# L-seryl-tRNA(Sec) selenium transferase (selA) in Proteus mirabilis

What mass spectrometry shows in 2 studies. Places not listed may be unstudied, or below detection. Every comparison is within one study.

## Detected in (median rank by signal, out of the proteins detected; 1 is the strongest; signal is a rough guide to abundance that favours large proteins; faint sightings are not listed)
- cultured cells — rank 760 of 1700 (1 study)
- biofilm (Proteus mirabilis with Enterococcus faecalis) — rank 1600 of 5000 (1 study)
- biofilm (Proteus mirabilis with Escherichia coli) — rank 1600 of 5300 (1 study)
- biofilm (Proteus mirabilis with Escherichia coli with Enterococcus faecalis) — rank 1700 of 5700 (1 study)